## Escherichia coli maoP – Macrodomain Ori protein

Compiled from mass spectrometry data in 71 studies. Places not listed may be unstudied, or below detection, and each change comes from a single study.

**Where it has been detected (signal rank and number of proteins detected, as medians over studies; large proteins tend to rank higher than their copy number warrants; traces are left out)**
cultured cells (Escherichia coli with Escherichia virus T7) | no. 170 of 2700 (1 study)
cultured cells (Escherichia coli with Escherichia phage hildybeyeler) | no. 310 of 2400 (1 study)
cultured cells (Escherichia coli with Eggerthella lenta) | no. 240 of 1300 (1 study)
cultured cells | no. 300 of 1700 (63 studies, middle half 200 to 500)
biofilm | no. 380 of 2100 (2 studies, 360 to 400)
adhered cells | no. 360 of 1000 (1 study)
cultured cells (Escherichia coli with Piromyces finnis) | no. 900 of 1600 (1 study)
SNU-C5 cells (Homo sapiens with Escherichia coli) | no. 5000 of 9100 (1 study)

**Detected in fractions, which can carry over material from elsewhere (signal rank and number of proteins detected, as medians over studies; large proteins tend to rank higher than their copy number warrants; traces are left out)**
cultured cells, Tris-soluble fraction | no. 170 of 830 (1 study)
cultured cells, soluble high molecular weight fraction | no. 310 of 1800 (1 study)
cultured cells, protein aggregates | no. 530 of 2400 (1 study)

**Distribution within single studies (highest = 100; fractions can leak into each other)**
fractions of cultured cells: Tris-soluble fraction 100, Tris/Triton X-100-soluble fraction 24

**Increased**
exponential phase vs lag phase [Escherichia coli K-12 DH5α cells grown in M9LB medium]: 1.5x (n=3)
exponential phase vs lag phase [OOPS interphase (protein-RNA adducts) from UV-cross-linked Escherichia coli K-12 DH5α cells grown in M9LB medium]: 1.5x (n=3)
5x rnpA49 amplification vs rnpA49 parent, both at 40 C [Escherichia coli K-12 MG1655 cultures]: 1.6x (n=2)
tolC ybjP double deletion vs wild type, exponential phase [Escherichia coli BW25113 cells grown in Mueller Hinton broth, exponential phase]: 1.7x (n=3)
EPEC-0 infection (2 h) vs uninfected [human SNU-C5 colorectal cancer cells]: 9.3x (n=2)
EPEC-1 infection (2 h) vs uninfected [human SNU-C5 colorectal cancer cells]: 44x (n=2)
EPEC-2 infection (2 h) vs uninfected [human SNU-C5 colorectal cancer cells]: 37x (n=2)
EPEC-1 TirAA infection (2 h) vs uninfected [human SNU-C5 colorectal cancer cells]: 53x (n=2)

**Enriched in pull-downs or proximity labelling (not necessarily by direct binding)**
RpoC-3xFLAG pull-down vs no-FLAG control pull-down [anti-FLAG pull-downs from formaldehyde-crosslinked Escherichia coli MG1655 cultures]: 2.3x (n=3)

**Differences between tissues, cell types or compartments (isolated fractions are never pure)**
Tris/Triton X-100-soluble fraction vs Tris-soluble fraction [Escherichia coli K-12 MG1655 cells grown in LB to early stationary phase]: 2.6x lower (n=3)